Sus scrofa Nuclear factor 1 (NFIX)

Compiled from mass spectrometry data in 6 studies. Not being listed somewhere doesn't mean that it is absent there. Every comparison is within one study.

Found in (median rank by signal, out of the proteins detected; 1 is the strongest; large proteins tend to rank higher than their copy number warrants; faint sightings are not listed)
  longissimus dorsi muscle — #1100 of 5100 (1 study)
  airway leukocytes — #1100 of 2400 (1 study)
  skeletal muscle — #1600 of 3000 (1 study)
  right ventricle — #2600 of 5000 (1 study)
  left atrium — #2800 of 5200 (1 study)
  lung — #3200 of 6100 (1 study)
  right atrium — #3000 of 5200 (1 study)
  left ventricle — #3100 of 5000 (1 study)
  pancreatic ductal organoids — #5100 of 8300 (1 study)

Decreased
  6 months vs 0 months old, large-body Lijiang pigs [longissimus dorsi muscle of large-body Lijiang pigs]: 2.4× (n=3)
  6 months vs 0 months old, small-body Lijiang pigs [longissimus dorsi muscle of small-body Lijiang pigs]: 2.9× (n=3)